Gemin4, Gem (Nuclear organelle) associated protein 4, Mus musculus

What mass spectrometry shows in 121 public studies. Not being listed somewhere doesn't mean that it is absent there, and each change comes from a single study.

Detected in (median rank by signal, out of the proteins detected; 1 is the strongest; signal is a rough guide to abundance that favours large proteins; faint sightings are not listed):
  ML-1 cells; no. 1400 of 7000 (1 study)
  CGR8 cells; no. 1300 of 6000 (1 study)
  pancreatic cancer cells; no. 1600 of 7100 (1 study)
  gastruloids; no. 1400 of 5000 (1 study)
  LLC cells; no. 1600 of 5500 (1 study)
  embryonic stem cells; no. 1600 of 5000 (13 studies, middle half 1200 to 1700)
  LM3 cells; no. 1800 of 5800 (1 study)
  KPK cells; no. 1400 of 3700 (1 study)
  somites; no. 2100 of 7500 (1 study)
  blood progenitor cells; no. 2300 of 8300 (1 study)
  embryo; no. 1900 of 5700 (1 study)
  Ba/F3 cells; no. 1800 of 4900 (3 studies, 1400 to 2100)
  lymph node T cells; no. 2200 of 7000 (1 study)
  bone marrow inflammatory monocytes; no. 2200 of 6700 (1 study)
  MH22a cells; no. 2100 of 6300 (1 study)
  head; no. 2100 of 5800 (1 study)
  pluripotent stem cells; no. 2300 of 7000 (1 study)
  anterior presomitic mesoderm; no. 2400 of 7500 (1 study)
  activated B cells; no. 2500 of 7800 (2 studies, 2000 to 3000)
  reticulocytes; no. 1400 of 2500 (1 study)
  Th17 cells; no. 2300 of 6000 (1 study)
  posterior presomitic mesoderm; no. 2600 of 7400 (1 study)
  iKras PDAC cells; no. 2200 of 5100 (1 study)
  BV-2 cells; no. 2800 of 7100 (2 studies, 2300 to 3300)
  B16 cells; no. 2500 of 5600 (1 study)
  AML cells; no. 2500 of 5600 (1 study)
  embryonic fibroblasts; no. 2700 of 6700 (8 studies, middle half 2600 to 3600)
  KP-1 cells; no. 2000 of 3600 (1 study)
  IMG microglial cells; no. 3000 of 7700 (2 studies, 2500 to 3500)
  cortical neurons; no. 2900 of 6900 (1 study)
  fibroblasts; no. 2800 of 6400 (2 studies, 2100 to 3500)
  CD8+ T cells; no. 2900 of 6900 (6 studies, 1100 to 4200)
  N9 microglia; no. 2800 of 6300 (1 study)
  cytotoxic T cells; no. 2900 of 6600 (5 studies, 2600 to 3000)
  retinal progenitor cells; no. 2400 of 4700 (1 study)
  NIH-3T3 cells; no. 3000 of 6800 (1 study)
  B cells; no. 3000 of 6800 (2 studies, 1800 to 4200)
  Th2 cells; no. 3200 of 7200 (2 studies, 2400 to 4000)
  NSC-34 cells; no. 3000 of 6300 (1 study)
  neural stem cells; no. 2300 of 3400 (1 study)
  neocortex; no. 2900 of 5100 (1 study)
  testis; no. 3400 of 7200 (3 studies, 2200 to 5200)
  CD4+ T cells; no. 3400 of 7100 (6 studies, 3300 to 4800)
  hepatoma cells; no. 3800 of 8600 (1 study)
  C2C12 cells; no. 3300 of 6100 (2 studies, 3200 to 3300)
  Pfa1 cells; no. 2800 of 4100 (1 study)
  Hoxb8 progenitor cells; no. 3100 of 4800 (1 study)
  spinal cord neural stem cells; no. 3300 of 5400 (1 study)
  thymus; no. 4000 of 8000 (1 study)
  hippocampus; no. 4200 of 8400 (1 study)
  spleen B cells; no. 3600 of 5900 (2 studies, 3500 to 3700)
  bEnd.3 cells; no. 3500 of 5600 (1 study)
  pancreas; no. 4200 of 7900 (1 study)
  skin fibroblasts; no. 3500 of 5400 (1 study)
  hematopoietic progenitor cells; no. 3900 of 6600 (1 study)
  lung; no. 4800 of 9700 (1 study)
  hypothalamus; no. 3900 of 6300 (1 study)
  cancer-associated fibroblasts; no. 3700 of 5500 (1 study)
  cortical astrocytes; no. 4000 of 6500 (1 study)
  primary myoblasts; no. 4000 of 6000 (1 study)
  T cells; no. 4100 of 6100 (1 study)
  spleen; no. 4600 of 7600 (2 studies, 4400 to 4800)
  podocytes; no. 4600 of 7400 (1 study)
  hepatocytes; no. 4700 of 7700 (2 studies, 4100 to 5400)
  mini-oocytes; no. 4200 of 6000 (1 study)
  MIN6 cells; no. 5100 of 8300 (1 study)
  kidney; no. 5200 of 8700 (2 studies, 4300 to 6100)
  liver; no. 5000 of 7800 (7 studies, 3100 to 6000)
  glomeruli; no. 5600 of 9700 (1 study)
  colon; no. 5000 of 7500 (1 study)
  brain; no. 5700 of 8800 (2 studies, 4900 to 6400)
  stomach; no. 5300 of 7700 (1 study)
  primary neurons; no. 6200 of 9200 (1 study)

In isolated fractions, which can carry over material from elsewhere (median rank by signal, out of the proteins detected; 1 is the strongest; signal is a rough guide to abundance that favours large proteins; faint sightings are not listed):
  neocortex, 80S ribosomes; no. 340 of 2200 (1 study)
  embryonic stem cells, chromatin; no. 2300 of 7900 (1 study)

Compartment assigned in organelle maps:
  cytoplasm; liver

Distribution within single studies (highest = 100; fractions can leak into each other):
  BV-2 cells 100, microglia 10, cultured microglia 9

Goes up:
  LPS + IL-4 stimulation vs naive [primary B cells from mouse lymph nodes, activated in culture]: 5.1x (n=3)
  activated vs naive [primary B cells from mouse lymph nodes]: 3.6x (n=3)
  LPS and IL-4 (24 h) vs naive [CD19+ B cells sorted from lymph nodes of adult C57BL/6 mice]: 3.4x (n=3)
  TLR9 ligand added vs none, in wild-type B cells stimulated with anti-IgM and anti-CD40 [splenic CD23+ B cells from mice, purified and stimulated in vitro]: 1.3x (n=4)
  TLR9 ligand added vs none, in Rock1 knockout B cells stimulated with anti-IgM and anti-CD40 [splenic CD23+ B cells from mice, purified and stimulated in vitro]: 1.4x (n=4)
  anti-CD40 (40 h) vs naive [B cells purified from lymph nodes of adult C57BL/6 mice]: 1.8x (n=3)
  anti-CD40 + IL-4 (40 h) vs naive [B cells purified from lymph nodes of adult C57BL/6 mice]: 3.3x (n=3)
  anti-IgM (40 h) vs naive [B cells purified from lymph nodes of adult C57BL/6 mice]: 3.4x (n=3)
  anti-IgM + anti-CD40 (40 h) vs naive [B cells purified from lymph nodes of adult C57BL/6 mice]: 4.2x (n=3); this study has 2 more such comparisons
  CD3/CD28 activation for 48 h vs non-stimulated, empty vector [primary CD4+ T cells from mice transduced with an empty vector]: 1.7x (n=4)
  CD3/CD28 stimulation for 48 h vs not stimulated, Foxk1 knockout [CD8+ T cells from wild-type mice]: 3.5x (n=4)
  48 h of epiblast-like cell induction vs untreated [mouse embryonic stem cells (E14TG2a) differentiated towards epiblast-like cells]: 1.5x (n=4)

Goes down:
  Myc knockout vs control [splenic follicular B cells from mice, sorted and activated in culture with anti-IgM and IL-4 for 24 h]: 1.5x (n=3)
  rapamycin vs no rapamycin, both with anti-IgM + anti-CD40 + IL-4 [primary B cells from mouse lymph nodes, activated in culture]: 1.8x (n=3)
  MYCi361 vs untreated, both activated [primary B cells from mouse lymph nodes]: 1.7x (n=3)
  4 weeks vs 1 week of age [brain of C57BL/6J mice]: 1.7x (n=9)
  day 4 neutrophils vs day 0 progenitors, control cells [neutrophils differentiated from mouse Hoxb8 cells for 4 days vs mouse Hoxb8 cell-derived progenitors, before differentiation]: 2.7x (n=3)
  4 weeks vs 1 week of age [kidney of C57BL/6J mice]: 1.7x (n=10)
  E15.5 vs E14 [neocortex lysate of CD-1 mice]: 2.2x (n=3)

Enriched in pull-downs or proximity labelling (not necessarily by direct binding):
  Biotin-pd7SK pull-down vs scrambled Biotin-scr control [streptavidin pull-downs with biotinylated RNA oligonucleotides from lysate of mouse NSC-34 cells]: 3.4x (n=3)
  5' cap ssRNA vs 5' hydroxyl ssRNA [nucleic acid affinity pull-downs from lysates of mouse RAW 264.7 macrophages]: 580x (n=4)
  5' cap0 ssRNA vs 5' hydroxyl ssRNA [nucleic acid affinity pull-downs from lysates of mouse RAW 264.7 macrophages]: 1000x (n=4)
  5' cap1 ssRNA vs 5' hydroxyl ssRNA [nucleic acid affinity pull-downs from lysates of mouse RAW 264.7 macrophages]: 910x (n=4)
  5' cap0 dsRNA vs 5' hydroxyl dsRNA [nucleic acid affinity pull-downs from lysates of mouse RAW 264.7 macrophages]: 4400x (n=4)

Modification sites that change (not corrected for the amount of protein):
  S84 phosphorylation (Q6P6L6): 4OHT induction of cRAF-ErT2 (2 h) vs non-induced, both with DMSO [Erk1-knockout, Erk2-null mouse embryonic stem cells expressing analogue-sensitive Erk2 Q103A and inducible cRAF-ErT2]: 1.8x higher (n=3)
  S84 phosphorylation (Q6P6L6): pilocarpine-induced status epilepticus vs mock treatment, both 4 h after, diazepam given to both [hippocampus of adult male C57BL/6N mice]: 1.5x higher (n=4)
  S84 phosphorylation (Q6P6L6): pilocarpine-induced status epilepticus vs mock treatment, both 24 h after, diazepam given to both [hippocampus of adult male C57BL/6N mice]: 1.7x higher (n=4)